== rsmB (Ribosomal RNA small subunit methyltransferase B), Escherichia coli [P36929] ==

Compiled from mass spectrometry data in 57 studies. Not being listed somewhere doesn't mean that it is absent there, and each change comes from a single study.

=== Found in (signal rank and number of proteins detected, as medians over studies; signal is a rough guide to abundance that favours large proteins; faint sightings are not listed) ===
  cultured cells (Escherichia coli with Escherichia virus T7) — #650 of 2700 (1 study)
  cultured cells (Escherichia coli with Piromyces finnis) — #730 of 1600 (1 study)
  cultured cells (Escherichia coli with Escherichia phage hildybeyeler) — #1000 of 2400 (1 study)
  cultured cells — #910 of 1900 (48 studies, middle half 780 to 1100)
  biofilm — #1100 of 2100 (2 studies, 810 to 1300)
  biofilm (Proteus mirabilis with Escherichia coli) — #3500 of 5300 (1 study)

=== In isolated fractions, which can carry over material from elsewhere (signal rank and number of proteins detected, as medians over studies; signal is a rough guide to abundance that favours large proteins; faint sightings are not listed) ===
  cultured cells, OOPS interphase — #290 of 1100 (1 study)
  cultured cells, soluble high molecular weight fraction — #530 of 1800 (1 study)

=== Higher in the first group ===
  periplasmic hGH production (Hbp signal peptide) vs empty vector, in Escherichia coli W3110 Δrha cells carrying a rhamnose-inducible expression vector, grown in LB: quantified only in Hbp-hGH (n=3)
  90 min outgrowth vs stationary phase (0 min), in Escherichia coli K-12 cells growing in LB: 3.1-fold (n=2)
  rpoB H526Y mutant vs wild type, in Escherichia coli MG1655 cultures grown to mid-log phase: 1.7-fold (n=3)
  glucose plus casamino acids vs glucose only, argR deletion, in Escherichia coli BW25113 cells grown in M9 minimal medium: 1.6-fold (n=3)
  glucose plus casamino acids vs glucose only, strain LY177, in Escherichia coli cells grown in M9 minimal medium: 2.2-fold (n=3)

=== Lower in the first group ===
  fur deletion vs wild type, anaerobic growth, in uropathogenic Escherichia coli CFT073 cells grown in MOPS glucose minimal medium: 1.9-fold (n=3)

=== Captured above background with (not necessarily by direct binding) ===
  RpoC-3xFLAG pull-down vs no-FLAG control pull-down, in anti-FLAG pull-downs from formaldehyde-crosslinked Escherichia coli MG1655 cultures: 7.4-fold (n=3)
  Resc4 pull-down vs column without bait, in soluble lysate of Escherichia coli on Ni-NTA columns: quantified only in Resc4 bait (n=2)